Homo sapiens NLRP8 – NACHT, LRR and PYD domains-containing protein 8

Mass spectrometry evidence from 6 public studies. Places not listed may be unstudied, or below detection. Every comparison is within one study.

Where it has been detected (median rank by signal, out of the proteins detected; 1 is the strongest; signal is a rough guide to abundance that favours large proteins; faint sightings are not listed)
• trophectoderm-like cells — rank 1100 of 8600 (1 study)
• chorionic villi — rank 640 of 1500 (1 study)

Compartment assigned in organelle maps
• cytosol — NCI-H1975 cells

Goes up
• Sertoli cell only syndrome vs obstructive azoospermia with normal spermatogenesis [formalin-fixed paraffin-embedded testis biopsies from men with azoospermia]: 4.7x (n=9)

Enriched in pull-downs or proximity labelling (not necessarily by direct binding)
• NS2A BioID vs negative control [BioID proximity-labelled proteins from human T-REx HEK293 cells]: 9.7x (n=3)

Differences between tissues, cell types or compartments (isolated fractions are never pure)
• nucleus vs cytosol, resting cells [Homo sapiens CD4+ T cells]: 8.7x higher (n=3)